DNA replication-related element factor, isoform A (Dref), Drosophila melanogaster

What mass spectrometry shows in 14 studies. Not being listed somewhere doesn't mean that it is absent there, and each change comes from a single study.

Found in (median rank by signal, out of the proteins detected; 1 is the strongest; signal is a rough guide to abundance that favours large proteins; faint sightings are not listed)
  S2R+ cells; no. 770 of 4200 (1 study)
  head; no. 1800 of 5300 (3 studies, 1300 to 2000)
  S2 cells; no. 930 of 1400 (1 study)
  S2 cells (Drosophila melanogaster with Cricket paralysis virus); no. 930 of 1400 (1 study)
  midgut; no. 1300 of 2400 (1 study)
  prepupa; no. 2400 of 6900 (1 study)
  larva; no. 2500 of 5100 (2 studies, 2100 to 2800)

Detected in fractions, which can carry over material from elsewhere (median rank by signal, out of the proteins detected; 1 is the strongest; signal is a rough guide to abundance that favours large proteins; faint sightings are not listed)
  Kc167 cells, nucleus; no. 170 of 3600 (1 study)
  embryo, nuclear matrix; no. 140 of 1300 (1 study)
  embryo, nucleus; no. 280 of 3600 (1 study)
  L2-4 cells, final pellet; no. 440 of 3300 (1 study)
  L2-4 cells, soluble nuclear extract; no. 860 of 3800 (1 study)
  L2-4 cells, chromatin; no. 1000 of 3400 (1 study)

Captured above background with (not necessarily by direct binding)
  anti-GFP pull-downs from ovaries of transgenic Drosophila melanogaster flies; Hrp48-GFP pull-down vs GFP alone: quantified only in Hrp48 (n=3)

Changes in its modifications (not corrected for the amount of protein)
  K123 SUMOylation (diGly remnant on lysine) (Q94883): ovaries of adult Drosophila melanogaster, Ni-affinity purified and K-GG enriched; 6xHis-SUMO-TR pull-down vs wild-type control pull-down: 7.7x higher (n=3)